**tmx1 Thioredoxin-related transmembrane protein 1 in Danio rerio**

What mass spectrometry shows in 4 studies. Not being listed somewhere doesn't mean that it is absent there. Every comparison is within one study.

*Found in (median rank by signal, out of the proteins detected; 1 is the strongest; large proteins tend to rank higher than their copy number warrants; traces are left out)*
  eye; #1800 of 2700 (1 study)
  liver; #3400 of 5200 (1 study)
  sperm; #3300 of 4700 (1 study)
  larval trunk; #4400 of 6800 (1 study)